KDELC2, CAP10 domain-containing protein in Gallus gallus

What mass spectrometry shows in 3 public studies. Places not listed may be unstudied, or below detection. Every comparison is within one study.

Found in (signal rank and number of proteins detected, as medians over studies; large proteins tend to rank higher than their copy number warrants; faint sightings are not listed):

- embryonic fibroblasts  #1400 of 2300 (1 study)

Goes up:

- chondrogenic micromass cultures from chicken embryonic limb bud chondroprogenitor cells | day 15 vs day 1 of chondrogenic culture | 2.5x (n=3)
- chondrogenic micromass cultures from chicken embryonic limb bud chondroprogenitor cells | day 6 vs day 1 of chondrogenic culture | 2.2x (n=3)

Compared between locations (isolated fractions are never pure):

- Gallus gallus embryo cells | migrasomes (collagen) vs cell body | 2.5x higher (n=3)
- Gallus gallus embryo cells | migrasomes (trypsin) vs cell body | 2.2x higher (n=2)